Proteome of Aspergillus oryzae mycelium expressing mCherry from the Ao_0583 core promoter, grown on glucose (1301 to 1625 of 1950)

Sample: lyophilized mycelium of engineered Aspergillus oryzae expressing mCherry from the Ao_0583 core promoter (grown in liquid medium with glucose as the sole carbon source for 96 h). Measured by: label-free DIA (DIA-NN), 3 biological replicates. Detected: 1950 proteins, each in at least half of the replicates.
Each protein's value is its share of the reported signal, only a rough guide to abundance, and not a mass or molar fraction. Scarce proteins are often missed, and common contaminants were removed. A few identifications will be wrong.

rank,symbol,accession,protein,abundance (ppm)
1301,AO090005000444,Q2USF7,6PF2K domain-containing protein,48
1302,AO090009000232,Q2UUP6,MRP-S28 domain-containing protein,48
1303,lap1,Q2PIT3,Leucine aminopeptidase 1,48
1304,AO090011000492,Q2U0C7,ELYS domain-containing protein,48
1305,AO090003000557,Q2UL42,SurE domain-containing protein,48
1306,AO090026000517,Q2UER1,V-type proton ATPase subunit F,48
1307,AO090124000053,Q2U763,Cation_ATPase_N domain-containing protein,48
1308,AO090002_m0180,H9CNV6,Ribosomal protein S5,47
1309,AO090026000643,Q2UEF1,Aldo_ket_red domain-containing protein,47
1310,AO090701000254,Q2U8X5,Epimerase domain-containing protein,47
1311,AO090003000958,Q2UK44,DNA helicase,47
1312,AO090009000250,Q2UUN0,"DNA, SC009",47
1313,AO090001000481,Q2UN72,PB1 domain-containing protein,47
1314,AO090003000253,Q2ULV4,"DNA, SC003",47
1315,AO090011000608,Q2U032,Serine/threonine-protein kinase TOR,47
1316,AO090023000210,Q2UI32,NEDD8-activating enzyme E1 regulatory subunit,47
1317,AO090005001477,Q2UPW9,RPOL4c domain-containing protein,47
1318,AO090026000462,Q2UEV6,NUC173 domain-containing protein,47
1319,AO090003000097,Q2UM87,"DNA, SC003",47
1320,AO090005001217,Q2UQJ8,DUF4484 domain-containing protein,47
1321,AO090005001408,Q2UQ32,SH3 domain-containing protein,47
1322,AO090023000831,Q2UGI3,Proteasome subunit beta,47
1323,AO090020000030,Q2U588,TPR_REGION domain-containing protein,47
1324,AO090701000027,Q2U9H7,6PF2K domain-containing protein,46
1325,AO090003000514,Q2UL81,"DNA, SC003",46
1326,AO090120000261,Q2U6F2,RRM domain-containing protein,46
1327,AO090003001347,Q2UJ58,"DNA, SC003",46
1328,AO090012000580,Q2UCI1,Nup188_C domain-containing protein,46
1329,AO090003000956,Q2UK46,Signal recognition particle subunit SRP68,46
1330,AO090038000573,Q2U275,Nuclear pore complex protein Nup85,45
1331,AO090005001594,Q2UPL6,CTP_transf_like domain-containing protein,45
1332,AO090011000788,Q2TZN2,Phenylalanine ammonia-lyase,45
1333,AO090009000292,Q2UUJ4,PX domain-containing protein,45
1334,hat1,Q2UEX1,Histone acetyltransferase type B catalytic subunit,45
1335,AO090120000502,Q2U5V0,Tr-type G domain-containing protein,45
1336,AO090012000829,Q2UBX2,Lactamase_B domain-containing protein,45
1337,AO090009000222,Q2UUQ4,Aldehyde dehydrogenase,45
1338,AO090103000444,Q2TY01,"DNA, SC103",45
1339,AO090023000724,Q2UGT0,Mannose-P-dolichol utilization defect 1 protein homolog,44
1340,AO090701000182,Q2U942,MFS domain-containing protein,44
1341,AO090003001091,Q2UJS8,"DNA, SC003",44
1342,AO090102000619,Q2U9Y2,"DNA, SC102",44
1343,AO090005001616,Q2UPJ5,CUE domain-containing protein,44
1344,AO090010000225,Q2TXA1,"DNA, SC010",44
1345,AO090012000905,Q2UBQ8,LsmAD domain-containing protein,44
1346,AO090023000680,Q2UGW9,FAD-binding PCMH-type domain-containing protein,44
1347,AO090003000929,Q2UK70,Iso_dh domain-containing protein,44
1348,AO090020000527,Q2U420,"DNA, SC020",44
1349,AO090009000202,Q2UUR9,H/ACA ribonucleoprotein complex subunit,44
1350,AO090009000169,Q2UUU8,"DNA, SC009",44
1351,atg18,Q2U6D5,Autophagy-related protein 18,44
1352,AO090026000612,Q2UEH9,"DNA, SC026",43
1353,AO090038000411,Q2U2L4,Pre-mRNA-splicing factor CLF1,43
1354,AO090005000375,Q2USM0,"DNA, SC005",43
1355,AO090038000467,Q2U2G2,SSD domain-containing protein,43
1356,AO090026000203,Q2UFH8,SF3b1 domain-containing protein,43
1357,AO090005001565,Q2UPP3,"DNA, SC005",43
1358,AO090009000301,Q2UUI5,"DNA, SC009",43
1359,AO090120000042,Q2U6Y6,"DNA, SC113",43
1360,AO090103000044,Q2TYZ5,"DNA, SC103",43
1361,AO090005000364,Q2USM8,Ferric oxidoreductase domain-containing protein,43
1362,AO090003000133,Q2UM55,Protein kinase domain-containing protein,42
1363,AO090701000835,Q2U7H7,PlsC domain-containing protein,42
1364,AO090120000183,Q2U6L9,"DNA, SC113",42
1365,AO090120000408,Q2U626,Lactamase_B domain-containing protein,42
1366,AO090001000672,Q2UMP7,"DNA, SC001",42
1367,AO090102000392,Q2UAG7,"DNA, SC102",42
1368,AO090005001390,Q2UQ50,"DNA, SC005",42
1369,AO090026000039,Q2UFX6,MFS domain-containing protein,42
1370,AO090206000108,Q2PIQ7,Mitochondrial fission process protein 1,42
1371,AO090001000378,Q2UNG3,"DNA, SC001",42
1372,AO090005001312,Q2UQC1,"DNA, SC005",41
1373,AO090005001452,Q2UPZ2,Structural maintenance of chromosomes protein,41
1374,AO090120000306,Q2U6B5,Large ribosomal subunit protein uL11m,41
1375,AO090020000356,Q2U4G2,FAD_binding_3 domain-containing protein,41
1376,AO090003001406,Q2UJ05,Amidase domain-containing protein,41
1377,AO090012000197,Q2UDF1,rRNA biogenesis protein RRP5,41
1378,AO090120000210,Q2U6J5,AB hydrolase-1 domain-containing protein,41
1379,astA,Q2UEK2,Nonribosomal peptide synthetase astA,41
1380,AO090003000180,Q2UM16,"DNA, SC003",41
1381,AO090012000119,Q2UDM2,Pyrroline-5-carboxylate reductase,41
1382,AO090038000276,Q2U2X9,GOLD domain-containing protein,41
1383,AO090003000963,Q2UK39,CBFD_NFYB_HMF domain-containing protein,41
1384,AO090011000579,Q2U056,"DNA, SC011",41
1385,AO090009000609,Q2UTS6,Ribosomal_L5_C domain-containing protein,41
1386,COQ6,Q2UUJ2,"Ubiquinone biosynthesis monooxygenase COQ6, mitochondrial",40
1387,AO090103000413,Q2TY31,Calcium-binding protein NCS-1,40
1388,AO090023000966,Q2UG60,Cytochrome b5 heme-binding domain-containing protein,40
1389,AO090001000329,Q2UNK3,guanosine-diphosphatase,40
1390,AO090023001003,Q2UG27,CTP_transf_like domain-containing protein,40
1391,AO090001000455,Q2UN92,"DNA, SC001",40
1392,AO090003000235,Q2ULX2,"DNA, SC003",40
1393,AO090005001065,Q2UQX3,Thioredoxin,40
1394,atg4,Q2U5B0,Probable cysteine protease atg4,40
1395,AO090003001026,Q2UJY2,Matrin-type domain-containing protein,40
1396,AO090003000978,Q2UK27,"DNA, SC003",40
1397,AO090206000115,Q2PIQ0,"DNA, SC206",40
1398,spt16,Q2UBF1,FACT complex subunit spt16,40
1399,AO090012000924,Q2UBP0,RRM domain-containing protein,40
1400,AO090010000479,Q2TWP3,"DNA, SC010",40
1401,AO090011000598,Q2U042,Branched-chain-amino-acid aminotransferase,39
1402,AO090003000583,Q2UL17,"DNA, SC003",39
1403,AO090012000399,Q2UCY3,"Tryptophan--tRNA ligase, cytoplasmic",39
1404,AO090023000194,Q2UI48,COesterase domain-containing protein,39
1405,AO090003000140,Q2UM50,Lactoylglutathione lyase,39
1406,AO090026000843,Q2UDX5,IGR domain-containing protein,39
1407,AO090001000585,Q2UMX3,VHS domain-containing protein,39
1408,AO090020000493,Q2U450,"DNA, SC020",39
1409,AO090026000291,Q2UF99,Aminotran_5 domain-containing protein,39
1410,AO090120000314,Q2U6A9,"DNA, SC113",38
1411,AO090023000532,Q2UH95,"DNA, SC023",38
1412,AO090003000888,Q2UKA7,ADH_zinc_N domain-containing protein,38
1413,AO090701000286,Q2U8U7,"DNA, SC111",38
1414,AO090023000980,Q2UG48,Dipeptidyl peptidase 3,38
1415,AO090124000051,Q2U765,Vacuolar calcium ion transporter,38
1416,AO090026000373,Q2UF29,Glyco_hydro_63 domain-containing protein,38
1417,AO090001000219,Q2UNV3,Stress-response A/B barrel domain-containing protein,38
1418,AO090020000348,Q2U4G9,"DNA, SC020",38
1419,AO090102000476,Q2UAA5,"DNA, SC102",38
1420,AO090011000469,Q2U0E6,Signal recognition particle subunit SRP14,38
1421,AO090102000344,Q2UAL0,HEME_HALOPEROXIDASE domain-containing protein,38
1422,AO090012000334,Q2UD36,"DNA, SC012",37
1423,AO090120000040,Q2U6Y8,"DNA, SC113",37
1424,AO090023000955,Q2UG71,RRM domain-containing protein,37
1425,AO090003000167,Q2UM27,MFS domain-containing protein,37
1426,AO090010000485,Q2TWN7,"DNA, SC010",37
1427,AO090038000387,Q2U2N3,"DNA, SC038",37
1428,abnC,Q2U1X8,"Probable arabinan endo-1,5-alpha-L-arabinosidase C",37
1429,AO090005000128,Q2UT76,Small ribosomal subunit protein mS29,36
1430,ppt1,Q2U919,Serine/threonine-protein phosphatase T,36
1431,mef1,Q2UGQ2,"Elongation factor G, mitochondrial",36
1432,AO090102000557,Q2UA39,Methylenetetrahydrofolate reductase,36
1433,AO090003000979,Q2UK26,SurE domain-containing protein,36
1434,AO090038000623,Q2U231,zf-Mss51 domain-containing protein,36
1435,AO090003000920,Q2UK79,SPX domain-containing protein,36
1436,AO090009000623,Q2UTR6,"DNA, SC009",36
1437,COQ5,Q2UMZ7,"2-methoxy-6-polyprenyl-1,4-benzoquinol methylase, mitochondrial",35
1438,AO090023000690,Q2UGV9,Dolichyl-diphosphooligosaccharide--protein glycosyltransferase subunit 2,35
1439,AO090001000590,Q2UMW8,"DNA, SC001",35
1440,AO090023000839,Q2UGH5,U-box domain-containing protein,35
1441,AO090011000534,Q2U095,"DNA, SC011",35
1442,AO090003000633,Q2UKX4,CCHC-type domain-containing protein,35
1443,AO090020000396,Q2U4C6,"DNA, SC020",35
1444,AO090038000088,Q2U3D2,Cation_ATPase_N domain-containing protein,35
1445,AO090026000346,Q2UF51,Bms1-type G domain-containing protein,35
1446,AO090701000094,Q2U9B8,Calcineurin subunit B,35
1447,AO090003001099,Q2UJS1,xanthine dehydrogenase,35
1448,AO090206000084,Q2PIS4,"DNA, SC206",35
1449,AO090120000052,Q2U6X8,"alpha,alpha-trehalase",34
1450,AO090003001389,Q2UJ18,IMP-specific 5'-nucleotidase 1,34
1451,arg2,Q2UES9,"Amino-acid acetyltransferase, mitochondrial",34
1452,AO090023000494,Q2UHD0,UDENN domain-containing protein,34
1453,AO090003001230,Q2UJG2,Clathrin light chain,34
1454,AO090103000006,Q2TZ29,Cyclin-dependent kinases regulatory subunit,34
1455,AO090005001346,Q2UQ91,C-CAP/cofactor C-like domain-containing protein,34
1456,AO090011000499,Q2U0C2,Prefoldin subunit 3,34
1457,AO090020000125,Q2U511,"DNA, SC020",34
1458,AO090120000500,Q2U5V2,Pre-mRNA-processing factor 19,34
1459,AO090012000931,Q2UBN3,Large ribosomal subunit protein bL17m,34
1460,AO090009000641,Q2UTQ1,1-(5-phosphoribosyl)-5-[(5-phosphoribosylamino)methylideneamino] imidazole-4-carboxamide isomerase,34
1461,AO090102000525,Q2UA64,Protein-serine/threonine kinase,34
1462,AO090038000301,Q2U2V7,Non-specific serine/threonine protein kinase,34
1463,AO090010000439,Q2TWS7,DNA helicase,34
1464,AO090026000477,Q2UEU5,"DNA, SC026",34
1465,AO090120000217,Q2U6I9,3-hydroxy-3-methylglutaryl coenzyme A reductase,33
1466,AO090038000025,Q2U3I3,"DNA, SC038",33
1467,AO090001000468,Q2UN82,Protein SDS23,33
1468,AO090009000345,Q2UUE6,"DNA, SC009",33
1469,tvp23,Q2UUK2,Golgi apparatus membrane protein tvp23,33
1470,AO090001000597,Q2UMW2,AMP_N domain-containing protein,33
1471,AO090102000137,Q2UB27,"DNA, SC102",33
1472,AO090003001201,Q2UJI2,"DNA, SC003",33
1473,AO090005000623,Q2US00,TPR_REGION domain-containing protein,33
1474,AO090701000219,Q2U909,J domain-containing protein,33
1475,AO090020000601,Q2U3V6,MHD domain-containing protein,33
1476,AO090005001384,Q2UQ56,EHN domain-containing protein,33
1477,AO090005000595,Q2US27,PCI domain-containing protein,33
1478,AO090102000205,Q2UAW5,"DNA, SC102",33
1479,AO090102000611,Q2U9Y9,Terpene cyclase/mutase family member,33
1480,AO090026000606,Q2UEI3,CTP synthase,32
1481,clp1,Q2UEA6,mRNA cleavage and polyadenylation factor clp1,32
1482,AO090011000550,Q2U081,Protein YIP,32
1483,AO090120000294,Q2U6C6,Hydroxymethylbilane synthase,32
1484,AO090012000798,Q2UC02,Pribosyltran_N domain-containing protein,32
1485,AO090038000452,Q2U2H7,Translation machinery-associated protein 20,32
1486,AO090026000452,Q2UEW3,Protein-serine/threonine kinase,32
1487,AO090011000624,Q2U019,"DNA, SC011",32
1488,AO090701000253,Q2U8X6,THO complex subunit 2,32
1489,AO090023000989,Q2UG40,"DNA, SC023",32
1490,AO090701000137,Q2U980,"DNA, SC111",32
1491,AO090102000614,Q2U9Y6,Protein kinase domain-containing protein,32
1492,AO090026000495,Q2UET1,Nucleolar GTP-binding protein 1,32
1493,AO090003001106,Q2UJR5,Calmodulin,32
1494,AO090206000002,Q2PIZ2,"DNA, SC206",32
1495,AO090038000268,Q2U2Y5,ethanolamine kinase,31
1496,sec11,Q2UBW3,Signal peptidase complex catalytic subunit sec11,31
1497,astEA,Q2UEK6,Short chain dehydrogenase/reductase astE,31
1498,AO090001000150,Q2UP16,"DNA, SC001",31
1499,has1,Q2UUN6,ATP-dependent RNA helicase has1,31
1500,AO090005000411,Q2USI7,"DNA, SC005",31
1501,atg3,Q2U7R4,Autophagy-related protein 3,31
1502,AO090001000154,Q2UP12,MFS domain-containing protein,31
1503,AO090001000240,Q2UNT4,"DNA, SC001",31
1504,AO090005000546,Q2US71,PKS_ER domain-containing protein,31
1505,hcr1,Q2UMC5,Eukaryotic translation initiation factor 3 subunit J,31
1506,AO090005001008,Q2UR20,Sidoreflexin,31
1507,AO090023000640,Q2UH04,"DNA, SC023",31
1508,AO090009000174,Q2UUU4,FKS1_dom1 domain-containing protein,31
1509,AO090005001464,Q2UPY0,FAA_hydrolase domain-containing protein,31
1510,AO090009000025,Q2UV65,"DNA, SC009",31
1511,AO090003000628,Q2UKX9,"DNA, SC003",30
1512,AO090026000543,Q2UEP1,Triosephosphate isomerase,30
1513,AO090124000008,Q2U7A5,Thioredoxin,30
1514,mde1,Q2UUH5,Methylthioribulose-1-phosphate dehydratase,30
1515,AO090005000085,Q2UTB4,"DNA, SC005",30
1516,AO090003000393,Q2ULI9,DLH domain-containing protein,30
1517,AO090038000269,Q2U2Y4,"DNA, SC038",30
1518,AO090012000858,Q2UBU7,Protein kinase domain-containing protein,30
1519,AO090012000155,Q2UDJ0,Serine/threonine-protein phosphatase,30
1520,AO090038000606,Q2U246,WD_REPEATS_REGION domain-containing protein,30
1521,AO090009000651,Q2UTP2,"DNA, SC009",29
1522,AO090011000461,Q2U0F3,"DNA, SC011",29
1523,AO090026000714,Q2UE92,DAO domain-containing protein,29
1524,AO090026000602,Q2UEI7,"DNA, SC026",29
1525,AO090026000687,Q2UEB6,HTH myb-type domain-containing protein,29
1526,AO090023000893,Q2UGC5,Sphingolipid delta(4)-desaturase,29
1527,AO090026000459,Q2UEV8,TPR_REGION domain-containing protein,29
1528,AO090012000227,Q2UDC5,"DNA, SC012",29
1529,AO090102000612,Q2U9Y8,"DNA, SC102",29
1530,AO090023000241,Q2UI02,"DNA, SC023",29
1531,AO090012000511,Q2UCN8,"DNA, SC012",29
1532,AO090001000377,Q2UNG4,Mitochondrial-processing peptidase subunit alpha,29
1533,aclE,Q2UPA7,Dehydrogenase aclE,29
1534,AO090102000634,Q2U9W9,DUF2012 domain-containing protein,28
1535,AO090026000664,Q2UED4,RNA helicase,28
1536,AO090012000486,Q2UCQ9,DNA-directed RNA polymerase subunit,28
1537,AO090012000670,Q2UCA8,"DNA, SC012",28
1538,AO090012001022,Q2UBF3,MFS domain-containing protein,28
1539,AO090026000677,Q2UEC3,S5 DRBM domain-containing protein,28
1540,AO090166000081,Q2U9N3,"DNA, SC166",28
1541,AO090701000824,Q2U7I7,Aldo_ket_red domain-containing protein,28
1542,AO090020000537,Q2U411,"DNA, SC020",28
1543,AO090023000521,Q2UHA6,CPSF_A domain-containing protein,28
1544,AO090003001064,Q2UJU9,Vacuolar protein sorting-associated protein,28
1545,AO090102000505,Q2UA82,DUF3395 domain-containing protein,28
1546,AO090023001007,Q2UG24,Thioredoxin domain-containing protein,28
1547,AO090120000255,Q2U6F7,Nsp1_C domain-containing protein,27
1548,AO090020000599,Q2U3V7,RNase III domain-containing protein,27
1549,AO090011000817,Q2TZK5,"DNA, SC011",27
1550,AO090038000338,Q2U2S5,Aminomethyltransferase,27
1551,AO090003000677,Q2UKU0,ribonuclease T2,27
1552,AO090026000457,Q2UEW0,"DNA, SC026",27
1553,fmn1,Q2UMM4,Riboflavin kinase,27
1554,AO090023000981,Q2UG47,"DNA, SC023",27
1555,AO090102000596,Q2UA02,"DNA, SC102",27
1556,AO090102000488,Q2UA94,"DNA, SC102",27
1557,AO090009000285,Q2UUK1,HpcH_HpaI domain-containing protein,27
1558,AO090026000476,Q2UEU6,"DNA, SC026",27
1559,AO090003001168,Q2UJL1,"DNA, SC003",27
1560,AO090026000601,Q2UEI8,"DNA, SC026",27
1561,AO090138000133,Q2U1R0,APH domain-containing protein,27
1562,bglF,Q2UN12,Probable beta-glucosidase F,27
1563,AO090103000048,Q2TYZ1,"DNA, SC103",27
1564,AO090103000367,Q2TY71,FAD-binding FR-type domain-containing protein,27
1565,AO090020000619,Q2U3U1,Aminotran_5 domain-containing protein,27
1566,AO090103000283,Q2TYE3,Acyl-CoA desaturase,27
1567,AO090020000016,Q2U599,"DNA, SC020",27
1568,AO090120000205,Q2U6J9,"DNA, SC113",27
1569,AO090010000069,Q2TXP1,FSH1 domain-containing protein,27
1570,AO090001000747,Q2UMI0,"DNA, SC001",27
1571,AO090009000315,Q2UUH2,"DNA, SC009",26
1572,AO090005001435,Q2UQ08,"DNA, SC005",26
1573,AO090005001394,Q2UQ46,TLDc domain-containing protein,26
1574,AO090003000743,Q2UKM9,"DNA, SC003",26
1575,AO090003000860,Q2UKC9,"DNA, SC003",26
1576,AO090120000313,Q2U6B0,"DNA, SC113",26
1577,AO090003000386,Q2ULJ6,CRAL-TRIO domain-containing protein,26
1578,AO090009000496,Q2UU19,"DNA, SC009",26
1579,MCM7,Q2U020,DNA replication licensing factor MCM7,26
1580,AO090005000781,Q2URL4,Phos_pyr_kin domain-containing protein,26
1581,AO090012000066,Q2UDR3,"DNA, SC012",26
1582,AO090003000070,Q2UMB0,"DNA, SC003",26
1583,AO090020000596,Q2U3V9,"DNA, SC020",26
1584,AO090001000406,Q2UND8,"DNA, SC001",26
1585,AO090206000014,Q2PIY3,Nuclear pore protein,26
1586,kex1,Q2UPI1,Pheromone-processing carboxypeptidase kex1,26
1587,AO090005001456,Q2UPY8,Glycerophosphocholine acyltransferase 1,26
1588,AO090012000809,Q2UBZ1,"DNA, SC012",26
1589,AO090005001226,Q2UQJ0,"DNA, SC005",25
1590,pob3,Q2USL9,FACT complex subunit pob3,25
1591,AO090012000641,Q2UCD1,RNase III domain-containing protein,25
1592,AO090023000997,Q2UG33,Large ribosomal subunit protein uL3m,25
1593,AO090009000226,Q2UUQ1,"DNA, SC009",25
1594,AO090003000017,Q2UMF8,FAA_hydrolase domain-containing protein,25
1595,AO090120000096,Q2U6U2,"DNA, SC113",25
1596,AO090120000316,Q2U6A7,Protein kinase C,25
1597,AO090102000489,Q2UA93,NmrA domain-containing protein,25
1598,AO090012000259,Q2UDA0,Phosphotransferase,25
1599,csmA,Q2UF72,Chitin synthase A,25
1600,AO090701000716,Q2U7S8,BHLH domain-containing protein,24
1601,AO090010000445,Q2TWS1,"DNA, SC010",24
1602,AO090001000725,Q2UMK0,"DNA, SC001",24
1603,AO090012001016,Q2UBF9,Selenoprotein O,24
1604,AO090003000992,Q2UK14,Ribosomal_L2_C domain-containing protein,24
1605,tim54,Q2UJY4,Mitochondrial import inner membrane translocase subunit tim54,24
1606,npl4,Q2URI8,Nuclear protein localization protein 4,24
1607,AO090023000795,Q2UGL7,Aa_trans domain-containing protein,24
1608,AO090120000412,Q2U622,Large ribosomal subunit protein uL4m,24
1609,AO090102000152,Q2UB14,"DNA, SC102",24
1610,AO090003001346,Q2UJ59,WD_REPEATS_REGION domain-containing protein,24
1611,AO090701000324,Q2U8R4,Carboxylic ester hydrolase,24
1612,AO090005001144,Q2UQQ6,"DNA, SC005",24
1613,AO090012000540,Q2UCL4,Tubulin gamma chain,23
1614,lia1,Q2UMQ8,Deoxyhypusine hydroxylase,23
1615,AO090001000665,Q2UMQ4,"DNA, SC001",23
1616,AO090005001389,Q2UQ51,"DNA, SC005",23
1617,AO090010000772,Q2TVY4,"ditrans,polycis-polyprenyl diphosphate synthase [(2E,6E)-farnesyldiphosphate specific]",23
1618,AO090012000973,Q2UBJ5,"DNA, SC012",23
1619,AO090026000845,Q2UDX3,Diacylglycerol O-acyltransferase,23
1620,AO090005001099,Q2UQU3,Ubiquitin carboxyl-terminal hydrolase,23
1621,AO090023000124,Q2UIB3,PlsC domain-containing protein,23
1622,AO090009000385,Q2UUB1,OBG-type G domain-containing protein,23
1623,AO090102000535,Q2UA57,"DNA, SC102",23
1624,AO090102000114,Q2UB45,60S ribosome subunit biogenesis protein NIP7,22
1625,AO090026000135,Q2UFN6,Serine/threonine-protein kinase RIO1,22